# Dnm1l, Dynamin-1-like protein, Rattus norvegicus

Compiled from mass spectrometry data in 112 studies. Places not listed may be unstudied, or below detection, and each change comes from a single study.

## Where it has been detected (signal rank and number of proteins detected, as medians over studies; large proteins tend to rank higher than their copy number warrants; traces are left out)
• lateral septum: no. 110 of 3800 (1 study)
• neurointermediate lobe of pituitary: no. 160 of 7400 (2 studies, 140 to 170)
• medial prefrontal cortex: no. 150 of 4500 (1 study)
• frontal cortex: no. 170 of 5800 (2 studies, 150 to 190)
• hippocampus: no. 180 of 4000 (11 studies, middle half 140 to 250)
• medial amygdala: no. 190 of 4500 (1 study)
• neocortex: no. 170 of 3300 (1 study)
• cerebellum molecular layer: no. 230 of 5100 (1 study)
• cerebellar white matter: no. 250 of 4900 (1 study)
• brain: no. 210 of 3200 (9 studies, middle half 140 to 300)
• cortical neurons: no. 230 of 3300 (2 studies, 230 to 240)
• right atrium: no. 310 of 5700 (1 study)
• PC12 cells: no. 250 of 3600 (3 studies, 190 to 1000)
• left ventricle: no. 320 of 5400 (1 study)
• left atrium: no. 320 of 5600 (1 study)
• INS-1E cells: no. 340 of 6300 (2 studies, 180 to 500)
• INS-1 cells: no. 330 of 5000 (1 study)
• nucleus accumbens: no. 370 of 5900 (2 studies, 130 to 620)
• cardiomyocytes: no. 310 of 3500 (4 studies, 240 to 960)
• visual cortex: no. 230 of 1900 (1 study)
• cerebral cortex: no. 360 of 3900 (1 study)
• heart ventricle: no. 280 of 2100 (1 study)
• heart left ventricle: no. 350 of 3300 (4 studies, 240 to 650)
• right ventricle: no. 350 of 3200 (2 studies, 310 to 390)
• spermatocytes: no. 430 of 4300 (1 study)
• cardiac fibroblasts: no. 350 of 2800 (1 study)
• spermatids: no. 450 of 4200 (1 study)
• Sertoli cells: no. 460 of 4400 (1 study)
• spinal dorsal horn: no. 290 of 1700 (1 study)
• oligodendrocyte precursor cells: no. 410 of 3400 (1 study)
• INS-1 832/13 cells: no. 400 of 3200 (1 study)
• ependymal cells: no. 240 of 1100 (1 study)
• trigeminal ganglion: no. 510 of 4800 (1 study)
• RCS cells: no. 450 of 3400 (1 study)
• cardiomyocyte-neuron co-culture: no. 390 of 2500 (1 study)
• primitive heart tube: no. 750 of 7100 (1 study)
• R28 cells: no. 590 of 4200 (1 study)
• cultured neuronal cells: no. 770 of 6300 (1 study)
• spinal cord: no. 740 of 5500 (4 studies, 400 to 1700)
• heart: no. 460 of 2100 (13 studies, middle half 410 to 570)
• astrocytes: no. 660 of 3700 (1 study)
• heart primordium: no. 1000 of 7200 (1 study)
• plantaris muscle: no. 430 of 1100 (1 study)
• ovary: no. 640 of 2400 (1 study)
• muscle: no. 520 of 1400 (1 study)
• C6 cells: no. 450 of 1100 (2 studies, 390 to 510)
• NR8383 cells: no. 840 of 3700 (2 studies, 540 to 1100)
• skeletal muscle: no. 730 of 2600 (2 studies, 450 to 1000)
• prostate: no. 960 of 3900 (1 study)
• NR8383 macrophages: no. 570 of 1300 (1 study)
• kidney: no. 1000 of 4000 (6 studies, 800 to 1400)
• spleen: no. 820 of 2600 (1 study)
• cochlea: no. 720 of 2000 (1 study)
• tibialis anterior muscle: no. 430 of 640 (1 study)
• thymus: no. 1100 of 3800 (1 study)
• submandibular gland: no. 1200 of 4700 (1 study)
• testis: no. 1100 of 3000 (4 studies, 800 to 1300)
• glomerulus: no. 1600 of 6200 (1 study)
• kidney tubules: no. 1600 of 5900 (1 study)
• lung: no. 1600 of 5100 (3 studies, 1100 to 1600)
• liver: no. 1300 of 3400 (11 studies, middle half 1100 to 1500)
• colon: no. 1100 of 1800 (1 study)
• atrial cardiomyocytes: no. 1700 of 4400 (1 study)
• bone marrow mesenchymal stromal cells: no. 2700 of 7300 (1 study)

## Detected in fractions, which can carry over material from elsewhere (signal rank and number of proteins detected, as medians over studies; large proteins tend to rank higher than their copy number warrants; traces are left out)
• cultured neurons, membranes: no. 55 of 2300 (1 study)
• prefrontal cortex, cytosol: no. 42 of 1200 (2 studies, 41 to 43)
• prefrontal cortex, synaptosomes: no. 73 of 1800 (1 study)
• hippocampus, synaptoneurosomes: no. 150 of 3800 (1 study)
• frontal cortex, synaptosomes: no. 220 of 6700 (1 study)
• prefrontal cortex, synaptosol: no. 87 of 850 (1 study)
• INS-1E cells, cytoplasm: no. 250 of 6800 (1 study)
• prefrontal cortex, non-synaptic mitochondria: no. 100 of 960 (1 study)
• hippocampus, synaptosomes: no. 200 of 2100 (1 study)
• striatum, membranes: no. 250 of 2400 (1 study)
• PC12 cells, culture medium: no. 360 of 1600 (2 studies)
• cultured neuronal cells, culture medium: no. 650 of 2900 (1 study)
• right ventricle, mitochondria: no. 640 of 2500 (1 study)
• L6 myoblasts, membranes: no. 1500 of 6200 (1 study)
• INS-1E cells, nucleus: no. 2700 of 9300 (1 study)

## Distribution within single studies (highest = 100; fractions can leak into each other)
• brain 100, heart 35, skeletal muscle 33, kidney 19, down to lung 8
• skeletal muscle 100, testis 77, kidney 73, lung 50
• brain 100, testis 32, kidney 30, liver 19
• fractions of INS-1E cells: cytoplasm 100, whole 35, nucleus 4, membranes 1

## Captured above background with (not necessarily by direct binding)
• streptavidin pull-downs from adult rat cardiomyocytes expressing Cavβ2b-V5-APEX2, treated with biotin-phenol; biotinylated (+H2O2) vs non-activated (-H2O2) Cavβ2b-APEX2 pull-down: quantified only in with H2O2 (n=3)

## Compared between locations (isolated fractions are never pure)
• Rattus norvegicus; brain vs liver: 4.8-fold higher (n=3)
• Rattus norvegicus; cardiac fibroblasts vs cardiomyocytes: 1.6-fold lower (n=3)
• Rattus norvegicus INS-1E cells; cytoplasm vs total lysate: 2.1-fold higher (n=3)
• Rattus norvegicus INS-1E cells; membrane fraction vs total lysate: 33-fold lower (n=3)
• Rattus norvegicus INS-1E cells; nucleus vs total lysate: 8.4-fold lower (n=3)
• Rattus norvegicus; kidney vs lung: 2.5-fold higher (n=8, technical repeats)
• Rattus norvegicus; kidney vs liver: 1.6-fold higher (n=3)
• Rattus norvegicus; liver vs brain: 11-fold lower (n=8, technical repeats)
• Rattus norvegicus; lung vs kidney: 1.6-fold lower (n=4)
• Rattus norvegicus; skeletal muscle vs liver, both fresh frozen: 3.4-fold higher (n=4)
• Rattus norvegicus; testis vs liver, both fresh frozen: 1.8-fold higher (n=4)
• Rattus norvegicus; testis vs liver: 1.6-fold higher (n=3)